**PA14_54620, Probable aldehyde dehydrogenase in Pseudomonas aeruginosa**

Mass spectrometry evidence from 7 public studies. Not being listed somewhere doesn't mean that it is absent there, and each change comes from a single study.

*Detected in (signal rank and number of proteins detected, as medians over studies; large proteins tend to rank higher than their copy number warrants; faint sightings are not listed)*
- pellicle biofilm	rank 260 of 1800 (1 study)
- cultured cells	rank 790 of 2600 (6 studies, 500 to 1300)

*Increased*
- 10 h vs 1 h of growth, in Pseudomonas aeruginosa PA14 liquid cultures: 1.6× (n=4)

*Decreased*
- nutrient-replete growth vs 48 h nitrogen starvation, in Pseudomonas aeruginosa UCBPP-PA14 cells in MOPS minimal medium: 8.8× (n=4)
- 3 h vs 1 h of growth, in Pseudomonas aeruginosa PA14 liquid cultures: 3.4× (n=4)